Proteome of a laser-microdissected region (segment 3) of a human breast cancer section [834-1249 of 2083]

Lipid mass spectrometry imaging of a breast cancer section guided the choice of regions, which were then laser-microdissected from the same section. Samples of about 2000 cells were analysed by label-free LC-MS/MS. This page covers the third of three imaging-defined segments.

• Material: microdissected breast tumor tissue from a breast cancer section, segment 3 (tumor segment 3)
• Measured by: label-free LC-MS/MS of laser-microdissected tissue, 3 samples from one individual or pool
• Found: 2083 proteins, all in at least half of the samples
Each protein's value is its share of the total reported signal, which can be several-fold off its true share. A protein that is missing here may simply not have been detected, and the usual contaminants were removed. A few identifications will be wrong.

gene,share (ppm),seen in
DDAH2,110,3/3
PFKP,110,3/3
SRSF2/SRSF8,110,3/3
PGRMC2,110,3/3
LPP,110,3/3
STOM,110,3/3
CORO1B,110,3/3
TPD52L2,110,3/3
PDLIM7,110,3/3
HYOU1,110,3/3
CTTN,110,3/3
NSF,110,3/3
SNU13,110,3/3
SFXN1,110,3/3
SF3A1,110,3/3
ATP2A3,110,3/3
PTPN6,110,3/3
SF3B2,110,3/3
SERPINA12,110,2/3
EIF6,110,3/3
SNRNP70,110,3/3
KARS1,110,3/3
ESYT1,110,3/3
RPL21,110,3/3
RPL18,100,3/3
SEC23A,100,3/3
TMEM205,100,3/3
NSFL1C,100,3/3
RAB14,100,3/3
STAT2,100,3/3
CAPS,100,3/3
PCMT1,100,3/3
RHOA,100,2/3
ECH1,100,3/3
ACSS1,100,2/3
H1-0,100,3/3
CD59,100,3/3
TPR,100,3/3
PDLIM1,100,3/3
CACYBP,100,3/3
RBM14,100,3/3
ALAD,100,3/3
SOD1,100,3/3
TNPO1,99,3/3
OSTF1,99,3/3
ME2,99,3/3
PRKAR2A,99,3/3
SRP14,99,3/3
NAP1L1,99,3/3
ERAP1,99,3/3
CXCL13,98,2/3
RPL38,97,3/3
DNPH1,97,3/3
MAPRE1,97,3/3
RPL26L1/RPL26,97,3/3
ATP5PB,97,3/3
DEK,96,3/3
SRSF3,96,3/3
SRI,96,3/3
GGCT,96,3/3
CNP,96,3/3
RPL32,95,3/3
SCRN1,95,3/3
FKBP1A,95,3/3
SUCLG1,95,3/3
IDH3A,95,3/3
SEC24C,95,3/3
GBP2,94,3/3
COL4A1/COL4A5,94,3/3
PRPSAP1,94,3/3
AHSA1,94,3/3
OMD,94,3/3
TAP1,94,3/3
ACP1,93,3/3
PRMT1,92,3/3
GALK1,92,3/3
LRPPRC,92,3/3
EIF3F,92,3/3
ERGIC1,92,3/3
COX4I1,91,3/3
LUC7L2/FMC1,91,3/3
EMD,91,3/3
METAP2,91,3/3
APOL2,91,3/3
IDH3G,91,3/3
LARS1,91,3/3
SSR4,91,3/3
AIFM1,90,3/3
NUCB2,90,3/3
SF3B1,90,3/3
PSMD13,90,3/3
CA2,90,3/3
LIMA1,90,3/3
PRPF8,90,3/3
NME3,90,3/3
GLRX,90,3/3
PRKAR1A,89,3/3
CSE1L,89,3/3
RPS27,89,3/3
NUCB1,89,3/3
HADH,89,3/3
AKR7A2,88,3/3
DEFA3/DEFA1,88,3/3
RBM3,88,3/3
GMPR2,88,3/3
AGT,88,3/3
GSDMD,88,3/3
RPS26/RPS26P11,88,3/3
RPL28,88,3/3
NNMT,87,3/3
ELOC,87,3/3
TAP2,87,3/3
CAVIN1,87,3/3
PSMD12,87,3/3
MYADM,87,3/3
UGGT1,86,3/3
COX5A,86,3/3
TMED2,86,3/3
FKBP10,86,3/3
ATP6V1E1,86,3/3
HEXB,86,3/3
RPTOR,86,2/3
ABCD3,86,3/3
TRAP1,86,3/3
ETF1,85,3/3
RPS24,85,3/3
GRB2,85,3/3
SKP1,85,3/3
CRIP2,85,3/3
PDHB,85,3/3
RPS25,84,3/3
EFTUD2,84,3/3
RHOG,84,3/3
FARSB,84,3/3
SMS,83,3/3
RPL35,83,3/3
PRPS1,83,3/3
C5,83,3/3
VWF,83,3/3
PSMD5,83,3/3
PAFAH1B1,83,3/3
NUDC,82,3/3
STARD10,82,3/3
SRSF5,82,3/3
IFI44L,82,3/3
PLSCR1,82,3/3
H2AX/H2AC1,82,3/3
CTNNB1,82,3/3
GSPT1/GSPT2,82,3/3
OPLAH,81,3/3
MFAP2,81,3/3
PAPSS2,81,3/3
PHPT1,80,3/3
CPNE1,80,3/3
IMPDH2,80,3/3
ISG20,80,3/3
H1-10,79,3/3
MAT2A,79,3/3
GAA,79,3/3
TKFC,79,3/3
ATP13A1,79,3/3
CRYZ,79,3/3
CSK,79,3/3
PPP1CA/PPP1CC,78,3/3
MNDA,78,3/3
PPP2R2A,78,3/3
FARSA,78,3/3
ITGB2,78,3/3
S100A14,78,3/3
BAX,78,3/3
ETFA,77,3/3
BANF1,77,3/3
ITGAV,77,3/3
RCC1,77,3/3
ELAVL1,77,3/3
COL10A1,77,3/3
EIF2S2,76,3/3
CNPY2,76,3/3
MGST3,76,3/3
ARFIP1,76,3/3
ALDH16A1,76,3/3
IVD,76,3/3
H2AC6/H2AC25/H2AC4,75,2/3
DDX60,75,3/3
TWF1,75,3/3
PTPN1,75,3/3
BPNT1,75,3/3
EPHX1,75,3/3
DYNLL1/DYNLL2,75,3/3
NDRG1,75,3/3
CKB,75,2/3
EIF3I,75,3/3
PDHA1,74,3/3
SERBP1,74,3/3
GPNMB,74,3/3
MGST1,74,3/3
SRP72,74,3/3
CAPRIN1,73,3/3
GOT1,73,3/3
VPS26A,73,3/3
UBE2M,73,3/3
TXNL1,73,3/3
RPL35A,73,3/3
GNB1,73,3/3
ABCF1,73,3/3
CMPK1,73,3/3
ECI1,73,3/3
UBE2L3/UBE2L5,72,3/3
COX5B,72,3/3
ATP5F1D,72,3/3
U2AF2,71,3/3
UBA6,71,3/3
EIF4E,71,3/3
ATL3,71,3/3
API5,71,3/3
VAPB,71,3/3
EML2,70,3/3
TOP1,70,3/3
CIRBP,70,3/3
ARL8A,70,3/3
SEC23IP,70,3/3
IL16,70,3/3
APOC1,70,3/3
TUBA4A,70,3/3
YARS1,70,3/3
CHMP4B,70,3/3
HLA-DPB1,69,3/3
ITIH3,69,3/3
AHCYL1/AHCYL2,69,3/3
AP2A2,69,3/3
DYNC1I2,69,3/3
SEPTIN8,69,3/3
LMCD1,69,3/3
PUF60,68,3/3
BUB3,68,3/3
VASP,68,3/3
FBLN5,68,3/3
VWA1,68,3/3
KLC1,68,3/3
DNAJB1,68,3/3
HLA-DPA1,68,3/3
HACD3,68,3/3
MLEC,67,3/3
NDUFA4,67,3/3
EIF3D,67,3/3
CYFIP1/CYFIP2,67,3/3
ASS1,67,3/3
RPS21,67,3/3
PDCD6,67,3/3
UBQLN1,67,3/3
EWSR1,67,3/3
SNRPE,66,3/3
NQO1,66,3/3
USP7,66,3/3
FAM98B,66,3/3
RTRAF,66,3/3
EPHX2,66,3/3
TPD52,66,3/3
UBE2D3/UBE2D2,65,3/3
UBE2K,65,3/3
CLTA,65,3/3
LAMP1,65,3/3
UFL1,65,3/3
DDX6,65,3/3
LXN,65,3/3
BCAM,65,3/3
EIF3L,65,3/3
STRAP,65,3/3
SRP9,65,3/3
DPP7,64,3/3
POR,64,3/3
TSTD1,64,3/3
ANP32B,64,3/3
RAB10,64,3/3
GSS,64,3/3
FAM162A,64,3/3
PGLYRP2,64,3/3
NDUFS2,64,3/3
UPF1,63,3/3
SNRPD3,63,3/3
PPP1R7,63,3/3
LANCL1,63,3/3
KIF13B,62,3/3
PSMB2,62,3/3
DAZAP1,62,3/3
CYC1,62,3/3
SLC12A2,62,3/3
ARL6IP5,61,3/3
SSR1,61,3/3
RPS23,61,3/3
PSMD14,61,3/3
PEA15,61,3/3
RPS10/RPS10P5,61,3/3
RPL37A,61,3/3
TM9SF2,61,3/3
RAD50,60,3/3
DCXR,60,3/3
HSPH1,60,3/3
RBBP7,60,3/3
OAS1,59,3/3
GLUL,59,2/3
ARF4,59,3/3
PITPNB,59,3/3
NIPSNAP1,59,3/3
ATOX1,59,3/3
IGHA2,59,3/3
SCFD1,59,3/3
EIF3G,59,3/3
C8G,59,3/3
HSP90AB2P,59,3/3
QSOX1,59,3/3
ACSL3,59,3/3
LONP1,59,3/3
EIF3E,59,3/3
VAPA,59,3/3
PPA2,58,3/3
PITPNA,58,3/3
USP9X,58,3/3
HEXA,57,3/3
PYCARD,57,3/3
UBA2,57,3/3
CLTB,57,3/3
MAPK3,57,3/3
EIF1/EIF1B,56,3/3
AK3,56,3/3
P3H1,56,3/3
OGDH,56,3/3
SHTN1,56,3/3
GNAI3,56,3/3
SNX5,56,3/3
PARVA,56,3/3
S100P,56,3/3
C8A,55,3/3
COL15A1,55,3/3
UBE2V1/UBE2V2,55,3/3
GPX4,55,3/3
CYB5B,55,3/3
LRRFIP1,54,3/3
ACADM,54,3/3
LRBA,54,3/3
ACSF2,54,3/3
RCC2,54,3/3
PFDN2,54,3/3
LGALS9/LGALS9B/LGALS9C,53,3/3
TBCB,53,3/3
MYO1G,53,3/3
TMX1,53,3/3
CGN,53,2/3
FLII,53,3/3
ME1,53,3/3
SRP68,53,3/3
COPZ1,52,3/3
DYNC1LI1,52,3/3
GYG1,52,3/3
FAH,52,3/3
MAT2B,52,3/3
EIF3M,52,3/3
ACOT1/ACOT2,52,3/3
FAP,52,3/3
SMARCA5,51,3/3
CRAT,51,3/3
TRIM21,51,3/3
GLG1,51,3/3
HSPA2,51,3/3
FDPS,51,3/3
SGPL1,51,3/3
RBM39,51,3/3
CORO7,50,3/3
PPM1A,50,3/3
ATP5ME,50,3/3
HEBP2,50,3/3
EIF4H,50,3/3
YBX3,50,2/3
CMBL,50,3/3
KYAT3,50,3/3
SNRPB/SNRPN,50,3/3
GORASP2,50,3/3
HIBADH,50,3/3
AIMP2,49,3/3
DNAJB11,49,3/3
CHCHD3,49,3/3
RMDN1,49,3/3
XPNPEP1,49,3/3
RPL29,49,3/3
SRSF9,49,3/3
RPA1,49,3/3
SEC61A1/SEC61A2,48,3/3
NES,48,2/3
CLINT1,48,3/3
PEPD,48,3/3
DNAJA1,48,3/3
GPD1L,48,3/3
CCDC6,48,3/3
NUDT5,48,3/3
ATP5MF,48,3/3
BST2,48,3/3
SHMT2,48,3/3
CARS1,48,3/3
OSBP,48,3/3
GRN,48,3/3
RPS15,48,3/3
SSRP1,48,3/3
SAFB,48,3/3
DKC1,47,3/3
SLC25A11,47,3/3
ETHE1,47,3/3
STX7,47,3/3
MTDH,47,3/3
ADSS2,47,3/3
VPS4B,47,3/3
AP2B1,47,3/3
PFN2,47,3/3
TNKS1BP1,47,3/3
PACSIN2,47,3/3
DIAPH1,46,3/3
IDH3B,46,3/3